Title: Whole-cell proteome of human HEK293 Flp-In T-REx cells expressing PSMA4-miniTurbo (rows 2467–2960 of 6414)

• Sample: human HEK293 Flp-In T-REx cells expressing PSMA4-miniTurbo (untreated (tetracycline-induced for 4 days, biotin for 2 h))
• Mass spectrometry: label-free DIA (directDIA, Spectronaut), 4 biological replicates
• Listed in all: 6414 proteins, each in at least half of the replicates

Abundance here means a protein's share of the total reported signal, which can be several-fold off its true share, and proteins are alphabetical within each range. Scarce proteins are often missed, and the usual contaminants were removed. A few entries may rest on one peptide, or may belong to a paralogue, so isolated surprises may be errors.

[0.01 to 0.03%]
• ABHD10 Palmitoyl-protein thioesterase ABHD10, mitochondrial
• ACAA1 3-ketoacyl-CoA thiolase, peroxisomal
• ACADVL Very long-chain specific acyl-CoA dehydrogenase, mitochondrial
• ACSL1 Long-chain-fatty-acid--CoA ligase 1
• ACSS1 Acetyl-coenzyme A synthetase 2-like, mitochondrial
• ACTR1A Alpha-centractin
• ADO 2-aminoethanethiol dioxygenase
• AGTRAP Type-1 angiotensin II receptor-associated protein
• AKT2 RAC-beta serine/threonine-protein kinase
• ALDH3A2 Aldehyde dehydrogenase family 3 member A2
• ALG10/ALG10B Dol-P-Glc:Glc(2)Man(9)GlcNAc(2)-PP-Dol alpha-1,2-glucosyltransferase
• ALG11 GDP-Man:Man(3)GlcNAc(2)-PP-Dol alpha-1,2-mannosyltransferase
• ALG2 Alpha-1,3/1,6-mannosyltransferase ALG2
• ANAPC16 Anaphase-promoting complex subunit 16
• ANAPC2 Anaphase-promoting complex subunit 2
• AP2A2 AP-2 complex subunit alpha-2
• AP3S2 AP-3 complex subunit sigma-2
• ARK2N Protein ARK2N
• ARMC1 Armadillo repeat-containing protein 1
• ARPIN Arpin
• ASCC1 Activating signal cointegrator 1 complex subunit 1
• ATF7IP Activating transcription factor 7-interacting protein 1
• ATP13A1 Endoplasmic reticulum transmembrane helix translocase
• ATP6V1C1 V-type proton ATPase subunit C 1
• ATP6V1F V-type proton ATPase subunit F
• ATXN7L3B Ataxin-7-like protein 3B
• BAIAP2L1 BAR/IMD domain-containing adapter protein 2-like 1
• BAK1 Bcl-2 homologous antagonist/killer
• BRD2 Bromodomain-containing protein 2
• C6orf120 UPF0669 protein C6orf120
• CADM4 Cell adhesion molecule 4
• CAMK2D Calcium/calmodulin-dependent protein kinase type II subunit delta
• CASP3 Caspase-3
• CBFB Core-binding factor subunit beta
• CCDC22 Coiled-coil domain-containing protein 22
• CCNB1 G2/mitotic-specific cyclin-B1
• CDC23 Cell division cycle protein 23 homolog
• CENPH Centromere protein H
• CEP43 Centrosomal protein 43
• CERS1 Ceramide synthase 1
• COG5 Conserved oligomeric Golgi complex subunit 5
• COMMD3 COMM domain-containing protein 3
• COMMD4 COMM domain-containing protein 4
• COPS7A COP9 signalosome complex subunit 7a
• COQ3 Ubiquinone biosynthesis O-methyltransferase, mitochondrial
• CPD Carboxypeptidase D
• CPSF3 Cleavage and polyadenylation specificity factor subunit 3
• CRK Adapter molecule crk
• CRNKL1 Crooked neck-like protein 1
• CSRP2 Cysteine and glycine-rich protein 2
• CTNND1 Catenin delta-1
• CTSZ Cathepsin Z
• CUTC Copper homeostasis protein cutC homolog
• DCTN5 Dynactin subunit 5
• DCUN1D5 DCN1-like protein 5
• DDX24 ATP-dependent RNA helicase DDX24
• DDX52 Probable ATP-dependent RNA helicase DDX52
• DHRS7B Dehydrogenase/reductase SDR family member 7B
• DPP9 Dipeptidyl peptidase 9
• DUS3L tRNA-dihydrouridine(47) synthase [NAD(P)(+)]-like
• EEA1 Early endosome antigen 1
• EGLN1 Egl nine homolog 1
• EHD4 EH domain-containing protein 4
• EIF2A Eukaryotic translation initiation factor 2A
• EIF2AK2 Interferon-induced, double-stranded RNA-activated protein kinase
• ELOA Elongin-A
• ENOPH1 Enolase-phosphatase E1
• EPN1 Epsin-1
• ETFDH Electron transfer flavoprotein-ubiquinone oxidoreductase, mitochondrial
• EXOC7 Exocyst complex component 7
• FADD FAS-associated death domain protein
• FLAD1 FAD synthase
• FLYWCH2 FLYWCH family member 2
• FTSJ3 pre-rRNA 2'-O-ribose RNA methyltransferase FTSJ3
• GAA Lysosomal alpha-glucosidase
• GCLM Glutamate--cysteine ligase regulatory subunit
• GEMIN2 Gem-associated protein 2
• GEMIN8 Gem-associated protein 8
• GFM1 Elongation factor G, mitochondrial
• GGA2 ADP-ribosylation factor-binding protein GGA2
• GGCX Vitamin K-dependent gamma-carboxylase
• GID8 Glucose-induced degradation protein 8 homolog
• GIGYF2 GRB10-interacting GYF protein 2
• GINS4 DNA replication complex GINS protein SLD5
• GMNN Geminin
• GNE Bifunctional UDP-N-acetylglucosamine 2-epimerase/N-acetylmannosamine kinase
• GPX4 Phospholipid hydroperoxide glutathione peroxidase GPX4
• GRPEL2 GrpE protein homolog 2, mitochondrial
• GTF2B Transcription initiation factor IIB
• GTF2F1 General transcription factor IIF subunit 1
• GYS1 Glycogen [starch] synthase, muscle
• HAX1 HCLS1-associated protein X-1
• HDGFL2 Hepatoma-derived growth factor-related protein 2
• HEATR3 HEAT repeat-containing protein 3
• HK2 Hexokinase-2
• HMBS Porphobilinogen deaminase
• HMGN1 Non-histone chromosomal protein HMG-14
• HNRNPA3 Heterogeneous nuclear ribonucleoprotein A3
• HSDL1 Inactive hydroxysteroid dehydrogenase-like protein 1
• IBA57 Iron-sulfur cluster assembly factor IBA57, mitochondrial
• IDH3G Isocitrate dehydrogenase [NAD] subunit gamma, mitochondrial
• IKBKG NF-kappa-B essential modulator
• IRAK1 Interleukin-1 receptor-associated kinase 1
• IRF2BP1 Interferon regulatory factor 2-binding protein 1
• ISCA2 Iron-sulfur cluster assembly 2 homolog, mitochondrial
• JMJD6 Bifunctional arginine demethylase and lysyl-hydroxylase JMJD6
• KATNA1 Katanin p60 ATPase-containing subunit A1
• KIF22 Kinesin-like protein KIF22
• KRR1 KRR1 small subunit processome component homolog
• LAMC1 Laminin subunit gamma-1
• LARP7 La-related protein 7
• LMF2 Lipase maturation factor 2
• LRPAP1 Alpha-2-macroglobulin receptor-associated protein
• LRRC41 Leucine-rich repeat-containing protein 41
• LYN Tyrosine-protein kinase Lyn
• MAGED2 Melanoma-associated antigen D2
• MAGT1 Dolichyl-diphosphooligosaccharide--protein glycosyltransferase subunit MAGT1
• MAP2K3 Dual specificity mitogen-activated protein kinase kinase 3
• MAPK9 Mitogen-activated protein kinase 9
• MAPKAPK3 MAP kinase-activated protein kinase 3
• MAPT Microtubule-associated protein tau
• MAVS Mitochondrial antiviral-signaling protein
• MCCC2 Methylcrotonoyl-CoA carboxylase beta chain, mitochondrial
• METTL2B tRNA N(3)-cytidine methyltransferase METTL2B
• MFAP1 Microfibrillar-associated protein 1
• MLLT11 Protein AF1q
• MMTAG2 Multiple myeloma tumor-associated protein 2
• MNAT1 CDK-activating kinase assembly factor MAT1
• MPHOSPH6 M-phase phosphoprotein 6
• MRPL1 Large ribosomal subunit protein uL1m
• MRPL46 Large ribosomal subunit protein mL46
• MRPL52 Large ribosomal subunit protein mL52
• MRPL57 Large ribosomal subunit protein mL63
• MRPS11 Small ribosomal subunit protein uS11m
• MRPS12 Small ribosomal subunit protein uS12m
• MRPS30 Large ribosomal subunit protein mL65
• MRPS35 Small ribosomal subunit protein mS35
• MRPS6 Small ribosomal subunit protein bS6m
• MSH3 DNA mismatch repair protein Msh3
• MSMO1 Methylsterol monooxygenase 1
• MTA1 Metastasis-associated protein MTA1
• MTX1 Metaxin-1
• MVB12A Multivesicular body subunit 12A
• NAA20 N-alpha-acetyltransferase 20
• NADK2 NAD kinase 2, mitochondrial
• NAGK N-acetyl-D-glucosamine kinase
• NARS2 Asparaginyl-tRNA synthetase
• NCBP2AS2 Protein NCBP2AS2
• NDUFAF7 Protein arginine methyltransferase NDUFAF7, mitochondrial
• NELFCD Negative elongation factor C/D
• NIFK MKI67 FHA domain-interacting nucleolar phosphoprotein
• NIPSNAP2 Protein NipSnap homolog 2
• NIT1 Deaminated glutathione amidase
• NKIRAS2 NF-kappa-B inhibitor-interacting Ras-like protein 2
• NLN Neurolysin, mitochondrial
• NOL9 Polynucleotide 5'-hydroxyl-kinase NOL9
• NOSIP Nitric oxide synthase-interacting protein
• NRF1 Nuclear respiratory factor 1
• NSMCE1 Non-structural maintenance of chromosomes element 1 homolog
• NUCB2 Nucleobindin-2
• NUDT16 U8 snoRNA-decapping enzyme
• NUMA1 Nuclear mitotic apparatus protein 1
• NUP88 Nuclear pore complex protein Nup88
• OGT UDP-N-acetylglucosamine--peptide N-acetylglucosaminyltransferase 110 kDa subunit
• OSGEPL1 tRNA N6-adenosine threonylcarbamoyltransferase, mitochondrial
• OTUD6B Deubiquitinase OTUD6B
• OXSR1 Serine/threonine-protein kinase OSR1
• PACC1 Proton-activated chloride channel
• PAF1 RNA polymerase II-associated factor 1 homolog
• PAPOLA Poly(A) polymerase alpha
• PAPSS2 Bifunctional 3'-phosphoadenosine 5'-phosphosulfate synthase 2
• PBX2 Pre-B-cell leukemia transcription factor 2
• PCLAF PCNA-associated factor
• PCYT2 Ethanolamine-phosphate cytidylyltransferase
• PDE12 2',5'-phosphodiesterase 12
• PDS5A Sister chromatid cohesion protein PDS5 homolog A
• PES1 Pescadillo homolog
• PHF6 PHD finger protein 6
• PHKG2 Phosphorylase b kinase gamma catalytic chain, liver/testis isoform
• PI4K2A Phosphatidylinositol 4-kinase type 2-alpha
• PIGU GPI-anchor transamidase component PIGU
• PITPNA Phosphatidylinositol transfer protein alpha isoform
• PKN1 Serine/threonine-protein kinase N1
• PLEKHF1 Pleckstrin homology domain-containing family F member 1
• PLOD2 Procollagen-lysine,2-oxoglutarate 5-dioxygenase 2
• PLRG1 Pleiotropic regulator 1
• POGLUT3 Protein O-glucosyltransferase 3
• POLD1 DNA polymerase delta catalytic subunit
• POLE4 DNA polymerase epsilon subunit 4
• POLR2F DNA-directed RNA polymerases I, II, and III subunit RPABC2
• POR NADPH--cytochrome P450 reductase
• PPA2 Inorganic pyrophosphatase 2, mitochondrial
• PPCDC Phosphopantothenoylcysteine decarboxylase
• PPCS Phosphopantothenate--cysteine ligase
• PPIE Peptidyl-prolyl cis-trans isomerase E
• PPM1F Protein phosphatase 1F
• PPP1R12A Protein phosphatase 1 regulatory subunit 12A
• PPP2R1B Serine/threonine-protein phosphatase 2A 65 kDa regulatory subunit A beta isoform
• PPP2R5C Serine/threonine-protein phosphatase 2A 56 kDa regulatory subunit gamma isoform
• PPP2R5E Serine/threonine-protein phosphatase 2A 56 kDa regulatory subunit epsilon isoform
• PPP3CB Serine/threonine-protein phosphatase 2B catalytic subunit beta isoform
• PPP6R3 Serine/threonine-protein phosphatase 6 regulatory subunit 3
• PRCC Proline-rich protein PRCC
• PREB Guanine nucleotide-exchange factor SEC12
• PRKAR2B cAMP-dependent protein kinase type II-beta regulatory subunit
• PRKCA Protein kinase C alpha type
• PRKRA Interferon-inducible double-stranded RNA-dependent protein kinase activator A
• PRMT3 Protein arginine N-methyltransferase 3
• PRPF38A Pre-mRNA-splicing factor 38A
• PRPF40A Pre-mRNA-processing factor 40 homolog A
• PTGR2 Prostaglandin reductase 2
• PTGR3 Prostaglandin reductase 3
• PTRHD1 Putative peptidyl-tRNA hydrolase PTRHD1
• PUS7 Pseudouridylate synthase 7 homolog
• PYCR3 Pyrroline-5-carboxylate reductase 3
• PYGB Glycogen phosphorylase, brain form
• RABL3 Rab-like protein 3
• RAD18 E3 ubiquitin-protein ligase RAD18
• RAD21 Double-strand-break repair protein rad21 homolog
• RAD50 DNA repair protein RAD50
• RAMAC RNA guanine-N7 methyltransferase activating subunit
• RANBP2 E3 SUMO-protein ligase RanBP2
• RANBP3 Ran-binding protein 3
• RBM22 Pre-mRNA-splicing factor RBM22
• RBM28 RNA-binding protein 28
• RBP1 Retinol-binding protein 1
• RIOX2 Ribosomal oxygenase 2
• RMI2 RecQ-mediated genome instability protein 2
• RPL26 Large ribosomal subunit protein uL24
• RPP25L Ribonuclease P protein subunit p25-like protein
• RPP30 Ribonuclease P protein subunit p30
• RPRD1A Regulation of nuclear pre-mRNA domain-containing protein 1A
• RRP12 RRP12-like protein
• SCLY Selenocysteine lyase
• SCML2 Sex comb on midleg-like protein 2
• SCRIB Protein scribble homolog
• SDHAF4 Succinate dehydrogenase assembly factor 4, mitochondrial
• SEC22A Vesicle-trafficking protein SEC22a
• SELENOF Selenoprotein F
• SENP3 Sentrin-specific protease 3
• SETD3 Actin-histidine N-methyltransferase
• SLC25A17 Peroxisomal membrane protein PMP34
• SLC35A2 UDP-galactose translocator
• SLC39A14 Metal cation symporter ZIP14
• SLC43A2 Large neutral amino acids transporter small subunit 4
• SMAD3 Mothers against decapentaplegic homolog 3
• SMAP1 Stromal membrane-associated protein 1
• SMARCC1 SWI/SNF complex subunit SMARCC1
• SMARCC2 SWI/SNF complex subunit SMARCC2
• SMNDC1 Survival of motor neuron-related-splicing factor 30
• SNF8 Vacuolar-sorting protein SNF8
• SOAT1 Sterol O-acyltransferase 1
• SON Protein SON
• SPR Sepiapterin reductase
• SS18 Protein SSXT
• STK39 STE20/SPS1-related proline-alanine-rich protein kinase
• STX8 Syntaxin-8
• SUPT6H Transcription elongation factor SPT6
• SUPV3L1 ATP-dependent RNA helicase SUPV3L1, mitochondrial
• TACC3 Transforming acidic coiled-coil-containing protein 3
• TAF15 TATA-binding protein-associated factor 2N
• TBC1D4 TBC1 domain family member 4
• TBC1D5 TBC1 domain family member 5
• TBL3 Transducin beta-like protein 3
• TELO2 Telomere length regulation protein TEL2 homolog
• TFB1M Dimethyladenosine transferase 1, mitochondrial
• TIMM21 Mitochondrial import inner membrane translocase subunit Tim21
• TLCD1 TLC domain-containing protein 1
• TM9SF4 Transmembrane 9 superfamily member 4
• TMA16 Translation machinery-associated protein 16
• TMED8 Protein TMED8
• TMEM192 Transmembrane protein 192
• TMEM259 Membralin
• TRAPPC1 Trafficking protein particle complex subunit 1
• TRMT1L tRNA (guanine(27)-N(2))-dimethyltransferase
• TTC38 Tetratricopeptide repeat protein 38
• UBAP2 Ubiquitin-associated protein 2
• UBE2Z Ubiquitin-conjugating enzyme E2 Z
• UBE3C Ubiquitin-protein ligase E3C
• UBTF Nucleolar transcription factor 1
• UGGT1 UDP-glucose:glycoprotein glucosyltransferase 1
• UHRF1 E3 ubiquitin-protein ligase UHRF1
• UNC119B Protein unc-119 homolog B
• UPF3B Regulator of nonsense transcripts 3B
• UQCRQ Cytochrome b-c1 complex subunit 8
• USP13 Ubiquitin carboxyl-terminal hydrolase 13
• USP9X Ubiquitin carboxyl-terminal hydrolase 9X
• VAMP8 Vesicle-associated membrane protein 8
• VRK2 Serine/threonine-protein kinase VRK2
• WASF2 Actin-binding protein WASF2
• WDR82 WD repeat-containing protein 82
• WLS Protein wntless homolog
• WNK1 Serine/threonine-protein kinase WNK1
• ZFR Zinc finger RNA-binding protein
• ZMIZ2 Zinc finger MIZ domain-containing protein 2

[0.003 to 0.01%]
• AACS Acetoacetyl-CoA synthetase
• AARSD1 Alanyl-tRNA editing protein Aarsd1
• ABCB10 ATP-binding cassette sub-family B member 10, mitochondrial
• ACBD7 Acyl-CoA-binding domain-containing protein 7
• ACIN1 Apoptotic chromatin condensation inducer in the nucleus
• ACSL4 Long-chain-fatty-acid--CoA ligase 4
• AFDN Afadin
• AGA N(4)-(beta-N-acetylglucosaminyl)-L-asparaginase
• AIG1 Androgen-induced gene 1 protein
• AK3 GTP:AMP phosphotransferase AK3, mitochondrial
• ALDH5A1 Succinate-semialdehyde dehydrogenase, mitochondrial
• ALDH6A1 Methylmalonate-semialdehyde/malonate-semialdehyde dehydrogenase [acylating], mitochondrial
• ALDOC Fructose-bisphosphate aldolase C
• ANXA4 Annexin A4
• AP2A1 AP-2 complex subunit alpha-1
• ARHGAP1 Rho GTPase-activating protein 1
• ARIH1 E3 ubiquitin-protein ligase ARIH1
• ARL5B ADP-ribosylation factor-like protein 5B
• ARMT1 Damage-control phosphatase ARMT1
• ASPH Aspartyl/asparaginyl beta-hydroxylase
• ATP6V0A1 V-type proton ATPase 116 kDa subunit a 1
• ATXN2 Ataxin-2
• ATXN3 Ataxin-3
• BACC1 BPTF-associated chromatin complex component 1
• BAG3 BAG family molecular chaperone regulator 3
• BCS1L Mitochondrial chaperone BCS1
• BLOC1S4 Biogenesis of lysosome-related organelles complex 1 subunit 4
• BOP1 Ribosome biogenesis protein BOP1
• BRAT1 Integrator complex assembly factor BRAT1
• C9orf40 Uncharacterized protein C9orf40
• CAB39 Calcium-binding protein 39
• CARNMT1 Carnosine N-methyltransferase
• CCDC12 Coiled-coil domain-containing protein 12
• CCDC25 Coiled-coil domain-containing protein 25
• CD320 CD320 antigen
• CDK11B Cyclin-dependent kinase 11B
• CDK2 Cyclin-dependent kinase 2
• CDKAL1 Threonylcarbamoyladenosine tRNA methylthiotransferase
• CERS2 Ceramide synthase 2
• CHID1 Chitinase domain-containing protein 1
• COPS8 COP9 signalosome complex subunit 8
• COX20 Cytochrome c oxidase assembly protein COX20, mitochondrial
• CUEDC2 CUE domain-containing protein 2
• CYBA Cytochrome b-245 light chain
• DACH1 Dachshund homolog 1
• DBR1 Lariat debranching enzyme
• DCAKD Dephospho-CoA kinase domain-containing protein
• DCPS m7GpppX diphosphatase
• DCTD Deoxycytidylate deaminase
• DDX56 Probable ATP-dependent RNA helicase DDX56
• DERA Deoxyribose-phosphate aldolase
• DHPS Deoxyhypusine synthase
• DHX36 ATP-dependent DNA/RNA helicase DHX36
• DKC1 H/ACA ribonucleoprotein complex subunit DKC1
• DOLPP1 Dolichyldiphosphatase 1
• DPH1 2-(3-amino-3-carboxypropyl)histidine synthase subunit 1
• DPY19L1 Protein C-mannosyl-transferase DPY19L1
• ECPAS Proteasome adapter and scaffold protein ECM29
• EML4 Echinoderm microtubule-associated protein-like 4
• EXOC4 Exocyst complex component 4
• EXOSC7 Exosome complex component RRP42
• FBXO4 F-box only protein 4
• FOXRED2 FAD-dependent oxidoreductase domain-containing protein 2
• FRG1 Protein FRG1
• FXR1 RNA-binding protein FXR1
• GATAD2A Transcriptional repressor p66-alpha
• GET4 Golgi to ER traffic protein 4 homolog
• GMPR2 GMP reductase 2
• GNB4 Guanine nucleotide-binding protein subunit beta-4
• GPATCH11 G patch domain-containing protein 11
• GRK6 G protein-coupled receptor kinase 6
• GTPBP8 GTP-binding protein 8
• HAGH Hydroxyacylglutathione hydrolase, mitochondrial
• HGS Hepatocyte growth factor-regulated tyrosine kinase substrate
• HTATIP2 Protein HTATIP2
• IQGAP2 Ras GTPase-activating-like protein IQGAP2
• IVNS1ABP Influenza virus NS1A-binding protein
• KIAA2013 Uncharacterized protein KIAA2013
• KYAT3 Kynurenine--oxoglutarate transaminase 3
• L3HYPDH Trans-3-hydroxy-L-proline dehydratase
• LACTB2 Endoribonuclease LACTB2
• LGMN Legumain
• LIG1 DNA ligase 1
• LIMS1 LIM and senescent cell antigen-like-containing domain protein 1
• LRBA Lipopolysaccharide-responsive and beige-like anchor protein
• LYSMD1 LysM and putative peptidoglycan-binding domain-containing protein 1
• MAP2K4 Dual specificity mitogen-activated protein kinase kinase 4
• MAP2K6 Dual specificity mitogen-activated protein kinase kinase 6
• MCAT Malonyl-CoA-acyl carrier protein transacylase, mitochondrial
• MED4 Mediator of RNA polymerase II transcription subunit 4
• METTL5 rRNA N(6)-adenosine-methyltransferase METTL5
• MGAT2 Alpha-1,6-mannosyl-glycoprotein 2-beta-N-acetylglucosaminyltransferase
• MMAB Corrinoid adenosyltransferase MMAB
• MNX1 Motor neuron and pancreas homeobox protein 1
• MRPS9 Small ribosomal subunit protein uS9m
• MT-ATP8 ATP synthase F(0) complex subunit 8
• MYO1B Unconventional myosin-Ib
• MYO6 Unconventional myosin-VI
• NAT14 Probable N-acetyltransferase 14
• NDUFA3 NADH dehydrogenase [ubiquinone] 1 alpha subcomplex subunit 3
• NFYA Nuclear transcription factor Y subunit alpha
• NME4 Nucleoside diphosphate kinase, mitochondrial
• NOP14 Nucleolar protein 14
• NOP16 Nucleolar protein 16
• NOP53 Ribosome biogenesis protein NOP53
• NOPCHAP1 NOP protein chaperone 1
• NPTN Neuroplastin
• NSUN4 5-cytosine rRNA methyltransferase NSUN4
• NUDT16L1 Tudor-interacting repair regulator protein
• NUP153 Nuclear pore complex protein Nup153
• NUP42 Nucleoporin NUP42
• OCRL Inositol polyphosphate 5-phosphatase OCRL
• OGA Protein O-GlcNAcase
• PANK4 4'-phosphopantetheine phosphatase
• PARN Poly(A)-specific ribonuclease PARN
• PDCD2 Programmed cell death protein 2
• PDLIM7 PDZ and LIM domain protein 7
• PEG10 Retrotransposon-derived protein PEG10
• PGGT1B Geranylgeranyl transferase type-1 subunit beta
• PHKA2 Phosphorylase b kinase regulatory subunit alpha, liver isoform
• PIGK GPI-anchor transamidase
• PIP4P1 Type 1 phosphatidylinositol 4,5-bisphosphate 4-phosphatase
• PNMA2 Paraneoplastic antigen Ma2
• POLD2 DNA polymerase delta subunit 2
• POLR1H DNA-directed RNA polymerase I subunit RPA12
• POLRMT DNA-directed RNA polymerase, mitochondrial
• PPP6R1 Serine/threonine-protein phosphatase 6 regulatory subunit 1
• PRPF38B Pre-mRNA-splicing factor 38B
• PTK2 Focal adhesion kinase 1
• PURB Transcriptional regulator protein Pur-beta
• RAB22A Ras-related protein Rab-22A
• RAB3GAP1 Rab3 GTPase-activating protein catalytic subunit
• RAB3GAP2 Rab3 GTPase-activating protein non-catalytic subunit
• RAB9A Ras-related protein Rab-9A
• RABGGTB Geranylgeranyl transferase type-2 subunit beta
• RAC3 Ras-related C3 botulinum toxin substrate 3
• RBM12B RNA-binding protein 12B
• RBM26 RNA-binding protein 26
• RBM34 RNA-binding protein 34
• RCE1 CAAX prenyl protease 2
• RFLNB Refilin-B
• RHOG Rho-related GTP-binding protein RhoG
• RPS6KB1 Ribosomal protein S6 kinase beta-1
• RSL24D1 Probable ribosome biogenesis protein RLP24
• SAMD4B Protein Smaug homolog 2
• SCFD1 Sec1 family domain-containing protein 1
• SCYL1 N-terminal kinase-like protein
• SEC16A Protein transport protein Sec16A
• SEC24B Protein transport protein Sec24B
• SIN3A Paired amphipathic helix protein Sin3a
• SIRT2 NAD-dependent protein deacetylase sirtuin-2
• SKIC3 Superkiller complex protein 3
• SKP2 S-phase kinase-associated protein 2
• SLC25A15 Mitochondrial ornithine transporter 1
• SLC30A9 Proton-coupled zinc antiporter SLC30A9, mitochondrial
• SMARCB1 SWI/SNF-related matrix-associated actin-dependent regulator of chromatin subfamily B member 1
• SMCHD1 Structural maintenance of chromosomes flexible hinge domain-containing protein 1
• SMPD4 Sphingomyelin phosphodiesterase 4
• SNX4 Sorting nexin-4
• SNX9 Sorting nexin-9
• SPAG7 Sperm-associated antigen 7
• SSBP3 Single-stranded DNA-binding protein 3
• STRN Striatin
• TAMM41 Phosphatidate cytidylyltransferase, mitochondrial
• TBC1D10B TBC1 domain family member 10B
• TBC1D13 TBC1 domain family member 13
• TBL2 Transducin beta-like protein 2
• TFDP1 Transcription factor Dp-1
• THOC1 THO complex subunit 1
• THOC2 THO complex subunit 2
• THOC6 THO complex subunit 6
• THUMPD3 tRNA (guanine(6)-N(2))-methyltransferase THUMP3
• TLE5 TLE family member 5
• TMED2 Transmembrane emp24 domain-containing protein 2
• TMEM164 Transmembrane protein 164
• TMX2 Thioredoxin-related transmembrane protein 2
• TPBG Trophoblast glycoprotein
• TRAPPC2L Trafficking protein particle complex subunit 2-like protein
• TRIM33 E3 ubiquitin-protein ligase TRIM33
• TRMT61A tRNA (adenine(58)-N(1))-methyltransferase catalytic subunit TRMT61A
• TSEN15 tRNA-splicing endonuclease subunit Sen15
• TXNRD2 Thioredoxin reductase 2, mitochondrial
• UBA5 Ubiquitin-like modifier-activating enzyme 5
• UBE2B Ubiquitin-conjugating enzyme E2 B
• UBIAD1 UbiA prenyltransferase domain-containing protein 1
• UBR7 Putative E3 ubiquitin-protein ligase UBR7
• UBXN4 UBX domain-containing protein 4
• UNG Uracil-DNA glycosylase
• USO1 General vesicular transport factor p115
• UTP25 U3 small nucleolar RNA-associated protein 25 homolog
• UXT Protein UXT
• VIPAS39 Spermatogenesis-defective protein 39 homolog
• VPS36 Vacuolar protein-sorting-associated protein 36
• WDR13 WD repeat-containing protein 13
• WDR6 tRNA (34-2'-O)-methyltransferase regulator WDR6
• WDR73 Integrator complex assembly factor WDR73
• WIPI2 WD repeat domain phosphoinositide-interacting protein 2
• YIF1B Protein YIF1B
• ZC3HAV1 Zinc finger CCCH-type antiviral protein 1